Clostridioides difficile Aconitate hydratase (Citrate hydro-lyase) (acnB)

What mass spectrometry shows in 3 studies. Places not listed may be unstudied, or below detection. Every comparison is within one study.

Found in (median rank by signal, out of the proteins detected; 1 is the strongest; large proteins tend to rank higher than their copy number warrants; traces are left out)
spores  #310 of 1100 (1 study)
cultured cells (Clostridioides difficile with Agathobacter rectalis)  #920 of 1700 (1 study)
cultured cells  #1100 of 1600 (1 study)

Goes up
Clostridioides difficile 630 grown anaerobically in mGAM medium | co-culture with Agathobacter rectalis vs mono-culture | 2x (n=4)